## Pseudomonas aeruginosa cytochrome-c oxidase (ccoN1)

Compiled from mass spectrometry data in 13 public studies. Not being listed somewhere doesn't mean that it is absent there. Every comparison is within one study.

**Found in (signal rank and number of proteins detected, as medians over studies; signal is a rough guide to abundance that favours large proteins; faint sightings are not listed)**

cultured cells (Pseudomonas aeruginosa with Pseudomonas phage WCHPA-P1) — rank 360 of 3400 (1 study)
intracellular in epithelial cells (Pseudomonas aeruginosa with Homo sapiens) — rank 670 of 4200 (1 study)
cultured cells (Pseudomonas aeruginosa with Pseudomonas phage phiKZ) — rank 1100 of 3000 (2 studies, 710 to 1500)
cultured cells — rank 1300 of 3100 (8 studies, middle half 710 to 1400)

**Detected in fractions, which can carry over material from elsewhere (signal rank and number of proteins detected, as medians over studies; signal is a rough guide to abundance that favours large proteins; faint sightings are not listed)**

cultured cells, extracellular vesicles — rank 260 of 1500 (2 studies, 250 to 270)

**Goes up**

carbenicillin (4 h) vs untreated 4 h control [Pseudomonas aeruginosa clinical isolate LESB58 grown in cation-adjusted Mueller-Hinton broth]: 1.9× (n=4)
oxaborole-resistant mutant 5 vs wild type [Pseudomonas aeruginosa cultured in LB medium to early stationary phase]: 4.9× (n=4)
oxaborole-resistant mutant 7 vs wild type [Pseudomonas aeruginosa cultured in LB medium to early stationary phase]: 4.7× (n=4)
oxaborole-resistant mutant 10 vs wild type [Pseudomonas aeruginosa cultured in LB medium to early stationary phase]: 6.3× (n=4)
oxaborole-resistant mutant 11 vs wild type [Pseudomonas aeruginosa cultured in LB medium to early stationary phase]: 12× (n=4)

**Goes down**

hydrogen peroxide (2 h) vs untreated 2 h control [Pseudomonas aeruginosa clinical isolate LESB58 grown in cation-adjusted Mueller-Hinton broth]: 2.4× (n=4)
10 µM D3 vs DMSO [Pseudomonas aeruginosa PAO1 cells]: 1.6× (n=4)